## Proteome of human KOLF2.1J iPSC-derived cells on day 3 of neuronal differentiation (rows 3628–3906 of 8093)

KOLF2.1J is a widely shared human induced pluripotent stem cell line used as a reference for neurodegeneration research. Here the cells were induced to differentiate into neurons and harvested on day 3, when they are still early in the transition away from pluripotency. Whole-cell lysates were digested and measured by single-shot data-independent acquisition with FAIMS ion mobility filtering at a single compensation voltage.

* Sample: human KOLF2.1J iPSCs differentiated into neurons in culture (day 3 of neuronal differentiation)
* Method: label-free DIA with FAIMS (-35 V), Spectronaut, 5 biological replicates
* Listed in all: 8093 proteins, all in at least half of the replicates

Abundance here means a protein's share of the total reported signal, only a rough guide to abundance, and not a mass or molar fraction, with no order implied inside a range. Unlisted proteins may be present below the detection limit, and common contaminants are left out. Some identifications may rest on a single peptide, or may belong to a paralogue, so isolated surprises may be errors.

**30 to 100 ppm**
gene	protein_id	name
CNOT4	O95628	CCR4-NOT transcription complex subunit 4
CNOT8	Q9UFF9	CCR4-NOT transcription complex subunit 8
CPSF4	O95639	Cleavage and polyadenylation specificity factor subunit 4
CTTNBP2NL	Q9P2B4	CTTNBP2 N-terminal-like protein
DPP9	Q86TI2	Dipeptidyl peptidase 9
EEPD1	Q7L9B9	Endonuclease/exonuclease/phosphatase family domain-containing protein 1
MPV17L2	Q567V2	Mpv17-like protein 2
NDUFS6	O75380	NADH dehydrogenase [ubiquinone] iron-sulfur protein 6, mitochondrial
NUFIP2	Q7Z417	FMR1-interacting protein NUFIP2
OTULIN	Q96BN8	Ubiquitin thioesterase otulin
PCYT1B	Q9Y5K3	Choline-phosphate cytidylyltransferase B
PGLS	O95336	6-phosphogluconolactonase
PHF21A	Q96BD5	PHD finger protein 21A
PYGO2	Q9BRQ0	Pygopus homolog 2
SBNO1	A3KN83	Protein strawberry notch homolog 1
SELENOH	Q8IZQ5	Selenoprotein H
SHPRH	Q149N8	E3 ubiquitin-protein ligase SHPRH
SLC25A1	P53007	Tricarboxylate transport protein, mitochondrial
THEM4	Q5T1C6	Acyl-coenzyme A thioesterase THEM4
VWA8	A3KMH1	von Willebrand factor A domain-containing protein 8
WDR7	Q9Y4E6	WD repeat-containing protein 7

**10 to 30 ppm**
gene	accession	description
ABL1	P00519	Tyrosine-protein kinase ABL1
ACOX1	Q15067	Peroxisomal acyl-coenzyme A oxidase 1
ACTR8	Q9H981	Actin-related protein 8
ADRM1	Q16186	Proteasomal ubiquitin receptor ADRM1
AFF4	Q9UHB7	AF4/FMR2 family member 4
AHNAK	Q09666	Neuroblast differentiation-associated protein AHNAK
AKAP8	O43823	A-kinase anchor protein 8
AKAP9	Q99996	A-kinase anchor protein 9
AKR1C1	Q04828	Aldo-keto reductase family 1 member C1
ANAPC5	Q9UJX4	Anaphase-promoting complex subunit 5
ANO6	Q4KMQ2	Anoctamin-6
AP1G2	O75843	AP-1 complex subunit gamma-like 2
APBB1	O00213	Amyloid beta precursor protein binding family B member 1
APIP	Q96GX9	Methylthioribulose-1-phosphate dehydratase
ARMCX2	Q7L311	Armadillo repeat-containing X-linked protein 2
AUP1	Q9Y679	Lipid droplet-regulating VLDL assembly factor AUP1
BICRA	Q9NZM4	BRD4-interacting chromatin-remodeling complex-associated protein
BIN3	Q9NQY0	Bridging integrator 3
BLM	P54132	RecQ-like DNA helicase BLM
BPGM	P07738	Bisphosphoglycerate mutase
BRF1	Q92994	Transcription factor IIIB 90 kDa subunit
BTAF1	O14981	TATA-binding protein-associated factor 172
C1orf226	A1L170	Uncharacterized protein C1orf226
CACNG4	Q9UBN1	Voltage-dependent calcium channel gamma-4 subunit
CAPN7	Q9Y6W3	Calpain-7
CBFA2T2	O43439	Protein CBFA2T2
CCNA2	P20248	Cyclin-A2
CD151	P48509	CD151 antigen
CD55	P08174	Complement decay-accelerating factor
CDC23	Q9UJX2	Cell division cycle protein 23 homolog
CDC37	Q16543	Hsp90 co-chaperone Cdc37
CDCP1	Q9H5V8	CUB domain-containing protein 1
CELF3	Q5SZQ8	CUGBP Elav-like family member 3
CELSR3	Q9NYQ7	Cadherin EGF LAG seven-pass G-type receptor 3
CHKA	P35790	Choline kinase alpha
CHMP6	Q96FZ7	Charged multivesicular body protein 6
CHN1	P15882	N-chimaerin
CHPT1	Q8WUD6	Cholinephosphotransferase 1
CHSY1	Q86X52	Chondroitin sulfate synthase 1
CLEC1A	Q8NC01	C-type lectin domain family 1 member A
CLN5	O75503	Bis(monoacylglycero)phosphate synthase CLN5
CNOT3	O75175	CCR4-NOT transcription complex subunit 3
CNTN2	Q02246	Contactin-2
COG4	Q9H9E3	Conserved oligomeric Golgi complex subunit 4
COQ5	Q5HYK3	2-methoxy-6-polyprenyl-1,4-benzoquinol methylase, mitochondrial
CORO2A	Q92828	Coronin-2A
COX6B1	P14854	Cytochrome c oxidase subunit 6B1
CRAT	P43155	Carnitine O-acetyltransferase
CTH	P32929	Cystathionine gamma-lyase
CTTNBP2	Q8WZ74	Cortactin-binding protein 2
CTU1	Q7Z7A3	Cytoplasmic tRNA 2-thiolation protein 1
CWF19L2	Q2TBE0	CWF19-like protein 2
CYB561D2	O14569	Transmembrane reductase CYB561D2
DAB2IP	Q5VWQ8	Disabled homolog 2-interacting protein
DDX41	Q9UJV9	Probable ATP-dependent RNA helicase DDX41
DENND10P1/DENND10	Q6NSW5	Putative DENN domain-containing protein 10 B
DESI2	Q9BSY9	Deubiquitinase DESI2
DHODH	Q02127	Dihydroorotate dehydrogenase (quinone), mitochondrial
DHPS	P49366	Deoxyhypusine synthase
DLG1	A0A0C4DFT3	Disks large homolog 1
DLGAP5	Q15398	Disks large-associated protein 5
DMAC1	Q96GE9	Distal membrane-arm assembly complex protein 1
DNAAF10	Q96MX6	Dynein axonemal assembly factor 10
DNAJB4	Q9UDY4	DnaJ homolog subfamily B member 4
DNAJC19	Q96DA6	Mitochondrial import inner membrane translocase subunit TIM14
DOCK11	Q5JSL3	Dedicator of cytokinesis protein 11
DPH2	Q9BQC3	2-(3-amino-3-carboxypropyl)histidine synthase subunit 2
DSCC1	Q9BVC3	Sister chromatid cohesion protein DCC1
DTNA	Q9Y4J8	Dystrobrevin alpha
ECSIT	Q9BQ95	Evolutionarily conserved signaling intermediate in Toll pathway, mitochondrial
ENOPH1	Q9UHY7	Enolase-phosphatase E1
EPPK1	P58107	Epiplakin
ESF1	Q9H501	ESF1 homolog
FASTKD3	Q14CZ7	FAST kinase domain-containing protein 3, mitochondrial
FHL2	Q14192	Four and a half LIM domains protein 2
FSTL1	Q12841	Follistatin-related protein 1
FTL	P02792	Ferritin light chain
GALNS	P34059	N-acetylgalactosamine-6-sulfatase
GALNT1	Q10472	Polypeptide N-acetylgalactosaminyltransferase 1
GET3	O43681	ATPase GET3
GNPAT	O15228	Dihydroxyacetone phosphate acyltransferase
GOSR2	O14653	Golgi SNAP receptor complex member 2
GPATCH8	Q9UKJ3	G patch domain-containing protein 8
GPRIN1	Q7Z2K8	G protein-regulated inducer of neurite outgrowth 1
GRK5	P34947	G protein-coupled receptor kinase 5
GSPT2	Q8IYD1	Eukaryotic peptide chain release factor GTP-binding subunit ERF3B
GTF2H3	Q13889	General transcription factor IIH subunit 3
GULP1	Q9UBP9	PTB domain-containing engulfment adapter protein 1
HDAC6	Q9UBN7	Protein deacetylase HDAC6
HEXA	P06865	Beta-hexosaminidase subunit alpha
HEXB	P07686	Beta-hexosaminidase subunit beta
HMG20B	Q9P0W2	SWI/SNF-related matrix-associated actin-dependent regulator of chromatin subfamily E member 1-related
ING3	Q9NXR8	Inhibitor of growth protein 3
INPPL1	O15357	Phosphatidylinositol 3,4,5-trisphosphate 5-phosphatase 2
INTS14	Q96SY0	Integrator complex subunit 14
INTS15	Q96N11	Integrator complex subunit 15
IRF2BP2	Q7Z5L9	Interferon regulatory factor 2-binding protein 2
IRF2BPL	Q9H1B7	Probable E3 ubiquitin-protein ligase IRF2BPL
JADE3	Q92613	Protein Jade-3
JMY	Q8N9B5	Junction-mediating and -regulatory protein
KALRN	O60229	Kalirin
KBTBD6	Q86V97	Kelch repeat and BTB domain-containing protein 6
KRR1	Q13601	KRR1 small subunit processome component homolog
L3MBTL2	Q969R5	Lethal(3)malignant brain tumor-like protein 2
LIMD2	Q9BT23	LIM domain-containing protein 2
LIN9	Q5TKA1	Protein lin-9 homolog
LOXL1	Q08397	Lysyl oxidase homolog 1
LRSAM1	Q6UWE0	E3 ubiquitin-protein ligase LRSAM1
LSR	M0QZL9	Lipolysis stimulated lipoprotein receptor
LYRM1	O43325	LYR motif-containing protein 1
LYSMD1	Q96S90	LysM and putative peptidoglycan-binding domain-containing protein 1
MANBA	O00462	Beta-mannosidase
MAP3K20	Q9NYL2	Mitogen-activated protein kinase kinase kinase 20
MAPKAPK2	P49137	MAP kinase-activated protein kinase 2
MASTL	Q96GX5	Serine/threonine-protein kinase greatwall
MED15	Q96RN5	Mediator of RNA polymerase II transcription subunit 15
MED25	Q71SY5	Mediator of RNA polymerase II transcription subunit 25
MEPCE	Q7L2J0	7SK snRNA methylphosphate capping enzyme
MFAP1	P55081	Microfibrillar-associated protein 1
MINPP1	Q9UNW1	Multiple inositol polyphosphate phosphatase 1
MPHOSPH8	Q99549	M-phase phosphoprotein 8
MPST	P25325	3-mercaptopyruvate sulfurtransferase
MRPL54	Q6P161	Large ribosomal subunit protein mL54
MRPS14	O60783	Small ribosomal subunit protein uS14m
MTCH1	Q9NZJ7	Mitochondrial carrier homolog 1
MTHFS	P49914	5-formyltetrahydrofolate cyclo-ligase
MTMR1	Q13613	Phosphatidylinositol-3-phosphate phosphatase MTMR1
MTRR	Q9UBK8	Methionine synthase reductase
MYCBP2	O75592	E3 ubiquitin-protein ligase MYCBP2
MYO9B	Q13459	Unconventional myosin-IXb
NAA35	Q5VZE5	N-alpha-acetyltransferase 35, NatC auxiliary subunit
NBN	O60934	Nibrin
NCBP3	Q53F19	Nuclear cap-binding protein subunit 3
NCSTN	Q92542	Nicastrin
NDUFAF3	Q9BU61	NADH dehydrogenase [ubiquinone] 1 alpha subcomplex assembly factor 3
NDUFB4	O95168	NADH dehydrogenase [ubiquinone] 1 beta subcomplex subunit 4
NEDD4	P46934	E3 ubiquitin-protein ligase NEDD4
NF1	P21359	Neurofibromin
NHLH1/NHLH2	Q02575	Helix-loop-helix protein 1
NIPSNAP2	O75323	Protein NipSnap homolog 2
NIPSNAP3A	Q9UFN0	Protein NipSnap homolog 3A
NIPSNAP3B	Q9BS92	Protein NipSnap homolog 3B
NMRAL1	Q9HBL8	NmrA-like family domain-containing protein 1
NOA1	Q8NC60	Nitric oxide-associated protein 1
NOCT	Q9UK39	Nocturnin
NSMCE1	Q8WV22	Non-structural maintenance of chromosomes element 1 homolog
NT5C	Q8TCD5	5'(3')-deoxyribonucleotidase, cytosolic type
NT5C2	P49902	Cytosolic purine 5'-nucleotidase
ODR4	Q5SWX8	Protein odr-4 homolog
OSBPL3	Q9H4L5	Oxysterol-binding protein-related protein 3
PARD6G	Q9BYG4	Partitioning defective 6 homolog gamma
PBX1	P40424	Pre-B-cell leukemia transcription factor 1
PCF11	O94913	Pre-mRNA cleavage complex 2 protein Pcf11
PFDN6	O15212	Prefoldin subunit 6
PGGT1B	P53609	Geranylgeranyl transferase type-1 subunit beta
PHF21B	Q96EK2	PHD finger protein 21B
PHLDB2	Q86SQ0	Pleckstrin homology-like domain family B member 2
PHRF1	Q9P1Y6	PHD and RING finger domain-containing protein 1
PIAS1	O75925	E3 SUMO-protein ligase PIAS1
PIGG	Q5H8A4	GPI ethanolamine phosphate transferase 2, catalytic subunit
PLA2G6	O60733	85/88 kDa calcium-independent phospholipase A2
PLCB4	Q15147	1-phosphatidylinositol 4,5-bisphosphate phosphodiesterase beta-4
PLRG1	O43660	Pleiotropic regulator 1
POGLUT2	Q6UW63	Protein O-glucosyltransferase 2
POLD3	Q15054	DNA polymerase delta subunit 3
PPP1R18	Q6NYC8	Phostensin
PPP1R2	P41236	Protein phosphatase inhibitor 2
PPP1R21	Q6ZMI0	Protein phosphatase 1 regulatory subunit 21
PRKAG1	P54619	5'-AMP-activated protein kinase subunit gamma-1
PTPRG	P23470	Receptor-type tyrosine-protein phosphatase gamma
PTPRK	E9PGC5	Receptor-type tyrosine-protein phosphatase kappa
PTRH2	Q9Y3E5	Peptidyl-tRNA hydrolase 2, mitochondrial
PUM2	A0A0C4DG68	Pumilio RNA binding family member 2
RAB4B	P61018	Ras-related protein Rab-4B
RAF1	P04049	RAF proto-oncogene serine/threonine-protein kinase
RBM19	Q9Y4C8	Probable RNA-binding protein 19
RBM4B	Q9BQ04	RNA-binding protein 4B
RCC1L	Q96I51	RCC1-like G exchanging factor-like protein
REEP3	Q6NUK4	Receptor expression-enhancing protein 3
RELA	Q04206	Transcription factor p65
RER1	O15258	Protein RER1
RERE	Q9P2R6	Arginine-glutamic acid dipeptide repeats protein
RETSAT	Q6NUM9	All-trans-retinol 13,14-reductase
RMDN1	Q96DB5	Regulator of microtubule dynamics protein 1
RNASEH2B	Q5TBB1	Ribonuclease H2 subunit B
RNF138	Q8WVD3	E3 ubiquitin-protein ligase RNF138
RPS25	P62851	Small ribosomal subunit protein eS25
RPUSD3	Q6P087	Mitochondrial mRNA pseudouridine synthase RPUSD3
S100A11	P31949	Protein S100-A11
SAFB2	Q14151	Scaffold attachment factor B2
SCLY	Q96I15	Selenocysteine lyase
SDC1	P18827	Syndecan-1
SEC61A2	Q9H9S3	Protein transport protein Sec61 subunit alpha isoform 2
SEH1L	Q96EE3	Nucleoporin SEH1
SERPINB1	P30740	Leukocyte elastase inhibitor
SH3BP4	Q9P0V3	SH3 domain-binding protein 4
SHMT1	P34896	Serine hydroxymethyltransferase, cytosolic
SIN3B	O75182	Paired amphipathic helix protein Sin3b
SLAIN1	Q8ND83	SLAIN motif-containing protein 1
SLC44A1	Q8WWI5	Choline transporter-like protein 1
SLC44A2	Q8IWA5	Choline transporter-like protein 2
SLC4A7	C9JRP1	Anion exchange protein
SMG6	Q86US8	Telomerase-binding protein EST1A
SNRPD3	P62318	Small nuclear ribonucleoprotein Sm D3
SNX8	Q9Y5X2	Sorting nexin-8
SPC24	Q8NBT2	Kinetochore protein Spc24
SRFBP1	Q8NEF9	Serum response factor-binding protein 1
STK26	Q9P289	Serine/threonine-protein kinase 26
STX3	Q13277	Syntaxin-3
STX8	Q9UNK0	Syntaxin-8
STXBP3	O00186	Syntaxin-binding protein 3
SYPL1	Q16563	Synaptophysin-like protein 1
TADA2B	Q86TJ2	Transcriptional adapter 2-beta
TAF3	Q5VWG9	Transcription initiation factor TFIID subunit 3
TAF4	O00268	Transcription initiation factor TFIID subunit 4
TBC1D10B	Q4KMP7	TBC1 domain family member 10B
TBC1D13	Q9NVG8	TBC1 domain family member 13
TBCC	Q15814	Tubulin-specific chaperone C
THYN1	Q9P016	Thymocyte nuclear protein 1
TINAGL1	Q9GZM7	Tubulointerstitial nephritis antigen-like
TJP2	Q9UDY2	Tight junction protein 2
TMEM192	Q8IY95	Transmembrane protein 192
TMEM201	Q5SNT2	Transmembrane protein 201
TMEM209	Q96SK2	Transmembrane protein 209
TMEM70	Q9BUB7	Transmembrane protein 70, mitochondrial
TMEM87A	Q8NBN3	Transmembrane protein 87A
TOM1	O60784	Target of Myb1 membrane trafficking protein
TOP3A	Q13472	DNA topoisomerase 3-alpha
TP53BP2	Q13625	Apoptosis-stimulating of p53 protein 2
TRAF4	Q9BUZ4	TNF receptor-associated factor 4
TRIM36	Q9NQ86	E3 ubiquitin-protein ligase TRIM36
TRIP4	Q15650	Activating signal cointegrator 1
TSPAN3	O60637	Tetraspanin-3
TUBGCP4	Q9UGJ1	Gamma-tubulin complex component 4
TUSC2	O75896	Tumor suppressor candidate 2
UPF2	Q9HAU5	Regulator of nonsense transcripts 2
USP15	Q9Y4E8	Ubiquitin carboxyl-terminal hydrolase 15
USP4	Q13107	Ubiquitin carboxyl-terminal hydrolase 4
UTP3	Q9NQZ2	Something about silencing protein 10
VAMP4	O75379	Vesicle-associated membrane protein 4
VCAN	P13611	Versican core protein
VPS18	Q9P253	Vacuolar protein sorting-associated protein 18 homolog
VPS28	Q9UK41	Vacuolar protein sorting-associated protein 28 homolog
VPS39	Q96JC1	Vam6/Vps39-like protein
WASF1	Q92558	Actin-binding protein WASF1
WDR89	Q96FK6	WD repeat-containing protein 89
WDR91	A4D1P6	WD repeat-containing protein 91
WIPF1	O43516	WAS/WASL-interacting protein family member 1
WTAP	Q15007	Pre-mRNA-splicing regulator WTAP
ZCCHC17	Q9NP64	Zinc finger CCHC domain-containing protein 17
ZFAND1	Q8TCF1	AN1-type zinc finger protein 1
ZMIZ1	Q9ULJ6	Zinc finger MIZ domain-containing protein 1
ZNF347	Q96SE7	Zinc finger protein 347
ZNF521	Q96K83	Zinc finger protein 521
ZNF608	Q9ULD9	Zinc finger protein 608
ZNHIT3	Q15649	Zinc finger HIT domain-containing protein 3
ZRANB3	Q5FWF4	DNA annealing helicase and endonuclease ZRANB3
ZYG11B	Q9C0D3	Protein zyg-11 homolog B